# tcyA, L-cystine-binding protein TcyA, Bacillus subtilis

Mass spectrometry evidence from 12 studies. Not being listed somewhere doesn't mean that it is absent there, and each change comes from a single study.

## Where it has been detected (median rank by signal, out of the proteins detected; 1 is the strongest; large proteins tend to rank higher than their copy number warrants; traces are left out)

spores	rank 100 of 1500 (2 studies, 77 to 120)
pellicle biofilm	rank 400 of 2500 (1 study)
cultured cells	rank 390 of 1700 (8 studies, middle half 270 to 690)
spores and germinating cells	rank 440 of 1500 (1 study)

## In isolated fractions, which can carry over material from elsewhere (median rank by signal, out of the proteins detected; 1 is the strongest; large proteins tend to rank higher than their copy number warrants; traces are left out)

cultured cells, soluble fraction	rank 490 of 1700 (1 study)

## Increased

30 min at 54 °C vs before heat shock, ymcA deletion, in Bacillus subtilis cultures grown in LB medium at 37 °C: 1.5-fold (n=3)

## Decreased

3% ethanol (60 min) vs untreated, in Bacillus subtilis PY79 wild-type cells: 1.7-fold (n=3)
3% ethanol (60 min) vs untreated, in stressosome deletion strain, in Bacillus subtilis PY79 cells with clean deletion of rsbRA-rsbS and all other stressosome components: 1.8-fold (n=3)
3% ethanol (60 min) vs untreated, in rsbRA/rsbS stop-codon strain, in Bacillus subtilis PY79 cells with stop codons in rsbRA and rsbS and deletion of other stressosome components: 1.8-fold (n=3)
transition phase vs late exponential phase, wild type, in Bacillus subtilis 168 cells grown in LB: 1.6-fold (n=4)
20 h vs 8 h of biofilm growth, in pellicle biofilm of Bacillus subtilis NCIB 3610: 1.9-fold (n=3)
32 h vs 8 h of biofilm growth, in pellicle biofilm of Bacillus subtilis NCIB 3610: 2.5-fold (n=3)